Title: PE O-42:5

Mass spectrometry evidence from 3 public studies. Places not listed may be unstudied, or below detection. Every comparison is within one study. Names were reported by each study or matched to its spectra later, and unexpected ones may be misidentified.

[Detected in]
• frontal cortex (Homo sapiens)  1 study
• adrenal gland (Mus musculus)  1 study
• brain (Mus musculus)  1 study
• small intestine (Mus musculus)  1 study
• testis (Mus musculus)  1 study

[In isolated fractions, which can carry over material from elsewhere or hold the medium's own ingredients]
• frontal cortex, extracellular vesicles (Homo sapiens)  1 study
• skeletal muscle, mitochondria (Mus musculus)  1 study

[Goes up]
• testis of 8-10 week old male C57BL/6J mice; Fads2 knockout vs wild type: 9.3-fold (n=3)